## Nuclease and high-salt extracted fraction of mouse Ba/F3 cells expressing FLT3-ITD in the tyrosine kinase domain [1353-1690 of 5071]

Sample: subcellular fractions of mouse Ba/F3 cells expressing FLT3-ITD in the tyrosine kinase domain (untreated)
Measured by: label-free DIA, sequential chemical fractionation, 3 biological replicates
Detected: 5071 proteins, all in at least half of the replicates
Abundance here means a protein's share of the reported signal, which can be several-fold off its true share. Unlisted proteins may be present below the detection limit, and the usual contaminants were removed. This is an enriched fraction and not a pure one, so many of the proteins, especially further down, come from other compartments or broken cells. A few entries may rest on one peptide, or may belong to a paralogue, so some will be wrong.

Dis3 (Exosome complex exonuclease RRP44): 82 ppm; Rreb1 (Ras-responsive element-binding protein 1): 82 ppm; Uqcrb (Cytochrome b-c1 complex subunit 7): 82 ppm; Phf2 (Lysine-specific demethylase PHF2): 82 ppm; Rbbp5 (Retinoblastoma-binding protein 5): 82 ppm; Mrpl38 (Large ribosomal subunit protein mL38): 82 ppm; Ccdc134 (Coiled-coil domain-containing protein 134): 82 ppm; Tomm22 (Mitochondrial import receptor subunit TOM22 homolog): 82 ppm; FAM120A (Constitutive coactivator of PPAR-gamma-like protein 1): 82 ppm; Esf1 (ESF1 homolog): 82 ppm; Dnajc3 (DnaJ homolog subfamily C member 3): 82 ppm; Cdc40 (Pre-mRNA-processing factor 17): 82 ppm; Exosc8 (Exosome complex component RRP43): 82 ppm; Rab18 (Ras-related protein Rab-18): 81 ppm; Clk3 (Dual specificity protein kinase CLK3): 81 ppm; Ash2l (Set1/Ash2 histone methyltransferase complex subunit ASH2): 81 ppm; Utp3 (Something about silencing protein 10): 81 ppm; Tmem11 (Transmembrane protein 11, mitochondrial): 81 ppm; Cul1 (Cullin-1): 81 ppm; Polr1a (DNA-directed RNA polymerase I subunit RPA1): 81 ppm; Acsl1 (Long-chain-fatty-acid--CoA ligase 1): 81 ppm; Ino80 (Chromatin-remodeling ATPase INO80): 81 ppm; Thyn1 (Thymocyte nuclear protein 1): 81 ppm; Vasp (Vasodilator-stimulated phosphoprotein): 81 ppm; Jade3 (Protein Jade-3): 80 ppm; Mccc1 (Methylcrotonoyl-CoA carboxylase subunit alpha, mitochondrial): 80 ppm; Eif5b (Eukaryotic translation initiation factor 5B): 80 ppm; Bckdha (2-oxoisovalerate dehydrogenase subunit alpha, mitochondrial): 80 ppm.
Kpna1 (Importin subunit alpha-5): 80 ppm; Timm44 (Mitochondrial import inner membrane translocase subunit TIM44): 80 ppm; Emc8 (ER membrane protein complex subunit 8): 80 ppm; Bclaf3 (BCLAF1 and THRAP3 family member 3): 80 ppm; Exosc7 (Exosome complex exonuclease RRP42): 80 ppm; Mcts1 (Malignant T-cell-amplified sequence 1): 80 ppm; Parl (Presenilin-associated rhomboid-like protein, mitochondrial): 80 ppm; Abcb10 (ATP-binding cassette sub-family B member 10, mitochondrial): 80 ppm; Rbm22 (Pre-mRNA-splicing factor RBM22): 80 ppm; Eci1 (Enoyl-CoA delta isomerase 1, mitochondrial): 80 ppm; St3gal2 (CMP-N-acetylneuraminate-beta-galactosamide-alpha-2,3-sialyltransferase 2): 80 ppm; Smpd4 (Sphingomyelin phosphodiesterase 4): 80 ppm; Ccdc137 (Coiled-coil domain-containing protein 137): 80 ppm; Bcl2 (Apoptosis regulator Bcl-2): 80 ppm; Taf6 (Transcription initiation factor TFIID subunit 6): 80 ppm; Nsmce4a: 79 ppm; Chp1 (Calcineurin B homologous protein 1): 79 ppm; Clptm1 (Putative lipid scramblase CLPTM1): 79 ppm; Mia2 (Melanoma inhibitory activity protein 2): 79 ppm; Nup85 (Nuclear pore complex protein Nup85): 79 ppm; Zc3hc1 (Zinc finger C3HC-type protein 1): 79 ppm; Dhcr7 (7-dehydrocholesterol reductase): 79 ppm; Kdm6a (Lysine-specific demethylase 6A): 79 ppm; Wdr70 (WD repeat-containing protein 70): 79 ppm; Srp72: 79 ppm; Ptpn1 (Tyrosine-protein phosphatase non-receptor type 1): 79 ppm; Cdkn2aip (CDKN2A-interacting protein): 78 ppm; Cct6a (T-complex protein 1 subunit zeta): 78 ppm.
Ptcd3 (Small ribosomal subunit protein mS39): 78 ppm; Mrps30 (Large ribosomal subunit protein mL65): 78 ppm; Agpat1 (1-acyl-sn-glycerol-3-phosphate acyltransferase alpha): 78 ppm; Wapl (Wings apart-like protein homolog): 78 ppm; Mrpl4 (Large ribosomal subunit protein uL4m): 78 ppm; Elf1 (ETS-related transcription factor Elf-1): 78 ppm; Pura (Transcriptional activator protein Pur-alpha): 78 ppm; Afg3l1 (Mitochondrial inner membrane m-AAA protease component AFG3L1): 78 ppm; Rars2 (Probable arginine--tRNA ligase, mitochondrial): 78 ppm; Lclat1 (Lysocardiolipin acyltransferase 1): 78 ppm; Ppil2 (RING-type E3 ubiquitin-protein ligase PPIL2): 77 ppm; Ddx49 (Probable ATP-dependent RNA helicase DDX49): 77 ppm; Polr2h (DNA-directed RNA polymerases I, II, and III subunit RPABC3): 77 ppm; Mrpl39 (Large ribosomal subunit protein mL39): 77 ppm; Mgrn1 (E3 ubiquitin-protein ligase MGRN1): 77 ppm; Dhx33 (ATP-dependent RNA helicase DHX33): 77 ppm; Alkbh5 (RNA demethylase ALKBH5): 77 ppm; Rbbp6 (E3 ubiquitin-protein ligase RBBP6): 77 ppm; Zc3h15 (Zinc finger CCCH domain-containing protein 15): 77 ppm; Rab7a (Ras-related protein Rab-7a): 77 ppm; Phf8 (Histone lysine demethylase PHF8): 77 ppm; Jund (Transcription factor JunD): 77 ppm; Mfn1 (Mitofusin-1): 77 ppm; Ube2j1 (Ubiquitin-conjugating enzyme E2 J1): 76 ppm; Lig1 (DNA ligase 1): 76 ppm; Ei24 (Etoposide-induced protein 2.4): 76 ppm; Polr2m (DNA-directed RNA polymerase II subunit GRINL1A): 76 ppm, detected in 2 of 3; Fam3c (Protein FAM3C): 76 ppm.
Dnajc2 (DnaJ homolog subfamily C member 2): 76 ppm; Krtcap2 (Dolichyl-diphosphooligosaccharide--protein glycosyltransferase subunit KCP2): 76 ppm; Kras (GTPase KRas): 76 ppm; Gcdh (Glutaryl-CoA dehydrogenase, mitochondrial): 76 ppm; Sfxn3 (Sideroflexin-3): 76 ppm; Gpkow (G-patch domain and KOW motifs-containing protein): 76 ppm; Farsb (Phenylalanine--tRNA ligase beta subunit): 76 ppm; Rpusd3 (Mitochondrial mRNA pseudouridine synthase Rpusd3): 76 ppm; Bag2 (BAG family molecular chaperone regulator 2): 76 ppm; Pole3 (DNA polymerase epsilon subunit 3): 76 ppm; Mrps14 (Small ribosomal subunit protein uS14m): 76 ppm; Atad5 (ATPase family AAA domain-containing protein 5): 75 ppm; Csde1 (Cold shock domain-containing protein E1): 75 ppm; Srp68 (Signal recognition particle subunit SRP68): 75 ppm; Hsdl2 (Hydroxysteroid dehydrogenase-like protein 2): 75 ppm; Armc10 (Armadillo repeat-containing protein 10): 75 ppm; Plod3 (Multifunctional procollagen lysine hydroxylase and glycosyltransferase LH3): 75 ppm; Metap2 (Methionine aminopeptidase 2): 75 ppm; Uhrf2 (E3 ubiquitin-protein ligase UHRF2): 75 ppm; Micos13 (MICOS complex subunit MIC13): 75 ppm; Abcd3 (ATP-binding cassette sub-family D member 3): 75 ppm; Gtpbp1 (GTP-binding protein 1): 75 ppm; Ints14 (Integrator complex subunit 14): 74 ppm; Zmynd11 (Zinc finger MYND domain-containing protein 11): 74 ppm; Slc35e1 (Solute carrier family 35 member E1): 74 ppm; Ap2m1 (AP-2 complex subunit mu): 74 ppm; Utp18 (U3 small nucleolar RNA-associated protein 18 homolog): 74 ppm; Sep-01: 74 ppm.
Ndufb9 (NADH dehydrogenase [ubiquinone] 1 beta subcomplex subunit 9): 74 ppm; Arid1b (AT-rich interactive domain-containing protein 1B): 74 ppm; Rbm12b2 (RNA-binding protein 12B-B): 74 ppm; Iap: 74 ppm; Gtf3c3: 74 ppm; Sqle (Squalene monooxygenase): 74 ppm; Btaf1: 74 ppm; Sfswap (Splicing factor, suppressor of white-apricot homolog): 74 ppm; Znf609 (Zinc finger protein 609): 74 ppm; Ergic1 (Endoplasmic reticulum-Golgi intermediate compartment protein 1): 74 ppm; Tram1 (Translocating chain-associated membrane protein 1): 74 ppm; Coil (Coilin): 74 ppm; Itprip (Inositol 1,4,5-trisphosphate receptor-interacting protein): 74 ppm; Ercc3 (General transcription and DNA repair factor IIH helicase/translocase subunit XPB): 74 ppm; Msmo1 (Methylsterol monooxygenase 1): 74 ppm; Sep-06: 73 ppm; Rprd1a (Regulation of nuclear pre-mRNA domain-containing protein 1A): 73 ppm; Ppwd1 (Peptidylprolyl isomerase domain and WD repeat-containing protein 1): 73 ppm; Abcc4 (ATP-binding cassette sub-family C member 4): 73 ppm; Ncapg: 73 ppm; Cdkal1 (Threonylcarbamoyladenosine tRNA methylthiotransferase): 73 ppm; Eral1 (GTPase Era, mitochondrial): 73 ppm; Ints11 (Integrator complex subunit 11): 73 ppm; Ring1 (E3 ubiquitin-protein ligase RING1): 73 ppm; Lig3 (DNA ligase 3): 73 ppm; Hcls1 (Hematopoietic lineage cell-specific protein): 73 ppm; Cacna1e (Voltage-dependent R-type calcium channel subunit alpha-1E): 73 ppm, detected in 2 of 3; Tmem168 (Transmembrane protein 168): 73 ppm.
Ubp1 (Upstream-binding protein 1): 73 ppm; Maff (Transcription factor MafF): 73 ppm; Dynll1 (Dynein light chain 1, cytoplasmic): 72 ppm, detected in 2 of 3; Tmx3 (Protein disulfide-isomerase TMX3): 72 ppm; Setd1a (Histone-lysine N-methyltransferase SETD1A): 72 ppm; Exosc3 (Exosome complex component RRP40): 72 ppm; St8sia4 (CMP-N-acetylneuraminate-poly-alpha-2,8-sialyltransferase): 72 ppm; Racgap1 (Rac GTPase-activating protein 1): 72 ppm; Ccar2 (Cell cycle and apoptosis regulator protein 2): 72 ppm; Mrpl17 (Large ribosomal subunit protein bL17m): 72 ppm; Suclg2 (Succinate--CoA ligase [GDP-forming] subunit beta, mitochondrial): 72 ppm; Mphosph10 (U3 small nucleolar ribonucleoprotein protein MPP10): 72 ppm; Cdk5rap3 (CDK5 regulatory subunit-associated protein 3): 72 ppm; Gosr2 (Golgi SNAP receptor complex member 2): 72 ppm; Dock8 (Dedicator of cytokinesis protein 8): 72 ppm; Mrps28 (Small ribosomal subunit protein bS1m): 72 ppm; Runx3 (Runt-related transcription factor 3): 72 ppm; Atp5me (ATP synthase F(0) complex subunit e, mitochondrial): 72 ppm; Eif4g2 (Eukaryotic translation initiation factor 4 gamma 2): 71 ppm; Gtf3c4 (General transcription factor 3C polypeptide 4): 71 ppm; Nfs1 (Cysteine desulfurase): 71 ppm; Ndufb4 (NADH dehydrogenase [ubiquinone] 1 beta subcomplex subunit 4): 71 ppm; Pgrmc2 (Membrane-associated progesterone receptor component 2): 71 ppm; Dmap1 (DNA methyltransferase 1-associated protein 1): 71 ppm; Kif2a (Kinesin-like protein KIF2A): 71 ppm; Emilin2 (EMILIN-2): 71 ppm; Copz1 (Coatomer subunit zeta-1): 71 ppm; Thoc5 (THO complex subunit 5 homolog): 71 ppm.
Arhgef1 (Rho guanine nucleotide exchange factor 1): 71 ppm; Polr2l (DNA-directed RNA polymerases I, II, and III subunit RPABC5): 71 ppm; Utp4 (U3 small nucleolar RNA-associated protein 4 homolog): 70 ppm; Cebpd (CCAAT/enhancer-binding protein delta): 70 ppm; Cnot1 (CCR4-NOT transcription complex subunit 1): 70 ppm; Msh6 (DNA mismatch repair protein Msh6): 70 ppm; M6pr (Cation-dependent mannose-6-phosphate receptor): 70 ppm; Mrpl19 (Large ribosomal subunit protein bL19m): 70 ppm; Pole (DNA polymerase epsilon catalytic subunit A): 70 ppm; Qki (KH domain-containing RNA-binding protein QKI): 70 ppm; Dimt1 (Dimethyladenosine transferase): 70 ppm; Utp6 (U3 small nucleolar RNA-associated protein 6 homolog): 70 ppm; Isy1 (Pre-mRNA-splicing factor ISY1 homolog): 70 ppm; Sgpl1 (Sphingosine-1-phosphate lyase 1): 70 ppm; Suv39h1 (Histone-lysine N-methyltransferase SUV39H1): 70 ppm; Nol9 (Polynucleotide 5'-hydroxyl-kinase NOL9): 70 ppm; Dlat (Dihydrolipoyllysine-residue acetyltransferase component of pyruvate dehydrogenase complex, mitochondrial): 69 ppm; Cwc27 (Spliceosome-associated protein CWC27 homolog): 69 ppm; Slc25a12 (Electrogenic aspartate/glutamate antiporter SLC25A12, mitochondrial): 69 ppm; Cux1: 69 ppm; Nkrf (NF-kappa-B-repressing factor): 69 ppm; Diexf: 69 ppm; Zdhhc13 (Palmitoyltransferase ZDHHC13): 69 ppm; Fech (Ferrochelatase, mitochondrial): 69 ppm; Mrpl9 (Large ribosomal subunit protein bL9m): 69 ppm; Tmem186 (Transmembrane protein 186): 69 ppm; Nup107 (Nuclear pore complex protein Nup107): 69 ppm; Tox4 (TOX high mobility group box family member 4): 69 ppm.
Wdhd1 (WD repeat and HMG-box DNA-binding protein 1): 69 ppm; Phrf1 (PHD and RING finger domain-containing protein 1): 69 ppm; Cbr4 (3-oxoacyl-[acyl-carrier-protein] reductase): 69 ppm; Rbm6: 69 ppm; Tap1 (Antigen peptide transporter 1): 69 ppm; Ctbp1 (C-terminal-binding protein 1): 69 ppm; Med1 (Mediator of RNA polymerase II transcription subunit 1): 69 ppm; Sap30bp (SAP30-binding protein): 69 ppm; Letm1 (Mitochondrial proton/calcium exchanger protein): 69 ppm; Rbpms (RNA-binding protein with multiple splicing): 68 ppm; Cbfa2t3 (Protein CBFA2T3): 68 ppm; Eif3l (Eukaryotic translation initiation factor 3 subunit L): 68 ppm; Zmynd8: 68 ppm; Slc30a9 (Proton-coupled zinc antiporter SLC30A9, mitochondrial): 68 ppm; Tal1 (T-cell acute lymphocytic leukemia protein 1 homolog): 68 ppm; Atrx (Transcriptional regulator ATRX): 68 ppm; Kdm5a (Lysine-specific demethylase 5A): 68 ppm; Nudt16l1 (Tudor-interacting repair regulator protein): 68 ppm; Atp2a3 (Sarcoplasmic/endoplasmic reticulum calcium ATPase 3): 68 ppm; Trmt112 (Multifunctional methyltransferase subunit TRM112-like protein): 68 ppm; Alg2 (Alpha-1,3/1,6-mannosyltransferase ALG2): 68 ppm; Eif4e (Eukaryotic translation initiation factor 4E): 68 ppm; Flnb (Filamin-B): 67 ppm; Chd1l (Chromodomain-helicase-DNA-binding protein 1-like): 67 ppm; 0610012G03Rik: 67 ppm; Nbas: 67 ppm; Mrpl45 (Large ribosomal subunit protein mL45): 67 ppm; Cxxc5 (CXXC-type zinc finger protein 5): 67 ppm.
Jagn1 (Protein jagunal homolog 1): 67 ppm; Plin3 (Perilipin-3): 67 ppm, detected in 2 of 3; Sirt7 (NAD-dependent protein deacetylase sirtuin-7): 67 ppm; Ctbp2 (C-terminal-binding protein 2): 67 ppm; Tubb4b (Tubulin beta-4B chain): 67 ppm; Polr2d (DNA-directed RNA polymerase II subunit RPB4): 67 ppm; Smc5 (Structural maintenance of chromosomes protein 5): 67 ppm; Gnl3l (Guanine nucleotide-binding protein-like 3-like protein): 67 ppm; Degs1 (Sphingolipid delta(4)-desaturase DES1): 67 ppm; Xpot (Exportin-T): 67 ppm, detected in 2 of 3; Eri1 (3'-5' exoribonuclease 1): 67 ppm; Tma16 (Translation machinery-associated protein 16): 67 ppm; Pex16 (Peroxisomal membrane protein PEX16): 67 ppm; Prmt1 (Protein arginine N-methyltransferase 1): 67 ppm; Sepsecs (O-phosphoseryl-tRNA(Sec) selenium transferase): 67 ppm; Syf2 (Pre-mRNA-splicing factor SYF2): 67 ppm; Metap1 (Methionine aminopeptidase 1): 67 ppm; Kif2c (Kinesin-like protein KIF2C): 67 ppm; Morc2a (ATPase MORC2A): 67 ppm; Spin1 (Spindlin-1): 66 ppm; Rpp40 (Ribonuclease P protein subunit p40): 66 ppm; Birc5 (Baculoviral IAP repeat-containing protein 5): 66 ppm; Polr2j (DNA-directed RNA polymerase II subunit RPB11): 66 ppm; Por (NADPH--cytochrome P450 reductase): 66 ppm; Taf2 (Transcription initiation factor TFIID subunit 2): 66 ppm; Copb2 (Coatomer subunit beta'): 66 ppm; Tap2 (Antigen peptide transporter 2): 66 ppm; Sptlc2 (Serine palmitoyltransferase 2): 66 ppm.
Rhot1 (Mitochondrial Rho GTPase 1): 66 ppm; Cbll1 (E3 ubiquitin-protein ligase Hakai): 66 ppm; Polb (DNA polymerase beta): 66 ppm; Bckdhb (2-oxoisovalerate dehydrogenase subunit beta, mitochondrial): 66 ppm; Nnt (NAD(P) transhydrogenase, mitochondrial): 66 ppm; Wtap (Pre-mRNA-splicing regulator WTAP): 66 ppm; Reep4 (Receptor expression-enhancing protein 4): 66 ppm; Nol8 (Nucleolar protein 8): 66 ppm; Dync1li1 (Cytoplasmic dynein 1 light intermediate chain 1): 66 ppm; Bptf: 66 ppm; Rnaseh2c (Ribonuclease H2 subunit C): 66 ppm; Anxa2 (Annexin A2): 66 ppm; Rpp25l (Ribonuclease P protein subunit p25-like protein): 66 ppm; Bpnt1 (3'(2'),5'-bisphosphate nucleotidase 1): 66 ppm, detected in 2 of 3; Mrpl47 (Large ribosomal subunit protein uL29m): 65 ppm; Rab14 (Ras-related protein Rab-14): 65 ppm; Galnt7 (N-acetylgalactosaminyltransferase 7): 65 ppm; Bsg (Basigin): 65 ppm; Kdm3b (Lysine-specific demethylase 3B): 65 ppm; Ttn (Titin): 65 ppm; Nsmce3 (Non-structural maintenance of chromosomes element 3 homolog): 65 ppm; Yars: 65 ppm; Alg5 (Dolichyl-phosphate beta-glucosyltransferase): 65 ppm; Timm22 (Mitochondrial import inner membrane translocase subunit Tim22): 65 ppm; Ciz1: 65 ppm; Nipsnap2 (Protein NipSnap homolog 2): 65 ppm; Ppil3 (Peptidyl-prolyl cis-trans isomerase-like 3): 65 ppm; Aimp1 (Aminoacyl tRNA synthase complex-interacting multifunctional protein 1): 64 ppm.
Pdcd10 (Programmed cell death protein 10): 64 ppm; Hacd3 (Very-long-chain (3R)-3-hydroxyacyl-CoA dehydratase 3): 64 ppm; Brpf1 (Peregrin): 64 ppm; Mrpl13 (Large ribosomal subunit protein uL13m): 64 ppm; Ecsit (Evolutionarily conserved signaling intermediate in Toll pathway, mitochondrial): 64 ppm; Cdca2 (Cell division cycle-associated protein 2): 64 ppm; Exosc1 (Exosome complex component CSL4): 64 ppm; Chd1 (Chromodomain-helicase-DNA-binding protein 1): 64 ppm; Gpatch4 (G patch domain-containing protein 4): 64 ppm; Rab8a (Ras-related protein Rab-8A): 64 ppm; Ndufa1 (NADH dehydrogenase [ubiquinone] 1 alpha subcomplex subunit 1): 64 ppm; Dnajc15 (DnaJ homolog subfamily C member 15): 64 ppm; Rsbn1l: 64 ppm; Aurka (Aurora kinase A): 64 ppm; Fnbp4 (Formin-binding protein 4): 63 ppm; Rbm7 (RNA-binding protein 7): 63 ppm; Nr2c2 (Nuclear receptor subfamily 2 group C member 2): 63 ppm; Prrc2a (Protein PRRC2A): 63 ppm; Rap1a (Ras-related protein Rap-1A): 63 ppm; Dpy19l1 (Protein C-mannosyl-transferase DPY19L1): 63 ppm; Pcnp (PEST proteolytic signal-containing nuclear protein): 63 ppm; Fastkd2 (FAST kinase domain-containing protein 2, mitochondrial): 63 ppm; Erlin2 (Erlin-2): 63 ppm; Timm50 (Mitochondrial import inner membrane translocase subunit TIM50): 63 ppm; Fli1 (Friend leukemia integration 1 transcription factor): 63 ppm; Hnrnph3: 63 ppm; Ubap2 (Ubiquitin-associated protein 2): 63 ppm; Napg (Gamma-soluble NSF attachment protein): 63 ppm.
Nxt1 (NTF2-related export protein 1): 63 ppm; Pld4 (5'-3' exonuclease PLD4): 63 ppm; Senp7 (Sentrin-specific protease 7): 63 ppm; Znf592 (Zinc finger protein 592): 63 ppm; Hsdl1 (Inactive hydroxysteroid dehydrogenase-like protein 1): 63 ppm; Kdm3a (Lysine-specific demethylase 3A): 63 ppm; Sod2 (Superoxide dismutase [Mn], mitochondrial): 62 ppm; Cenpf: 62 ppm; Srpk1 (SRSF protein kinase 1): 62 ppm; Ppil4 (Peptidyl-prolyl cis-trans isomerase-like 4): 62 ppm; Kmt2a (Histone-lysine N-methyltransferase 2A): 62 ppm; Exosc6 (Exosome complex component MTR3): 62 ppm; Mre11 (Double-strand break repair protein MRE11): 62 ppm; Exosc9 (Exosome complex component RRP45): 62 ppm; Wdr46 (WD repeat-containing protein 46): 62 ppm; Nthl1 (Endonuclease III-like protein 1): 62 ppm; Mpc2 (Mitochondrial pyruvate carrier 2): 62 ppm; Hmox2 (Heme oxygenase 2): 62 ppm; Zfp292 (Zinc finger protein 292): 62 ppm; Mrpl15 (Large ribosomal subunit protein uL15m): 62 ppm; Prc1 (Protein regulator of cytokinesis 1): 61 ppm; Rpa2 (Replication protein A 32 kDa subunit): 61 ppm; Xpc (DNA repair protein complementing XP-C cells homolog): 61 ppm; Dock10 (Dedicator of cytokinesis protein 10): 61 ppm; Mrps7 (Small ribosomal subunit protein uS7m): 61 ppm; Drg1 (Developmentally-regulated GTP-binding protein 1): 61 ppm; Kif11 (Kinesin-like protein KIF11): 61 ppm; Sgta (Small glutamine-rich tetratricopeptide repeat-containing protein alpha): 61 ppm, detected in 2 of 3.
Irf2bp2 (Interferon regulatory factor 2-binding protein 2): 61 ppm; Fxr1 (RNA-binding protein FXR1): 61 ppm.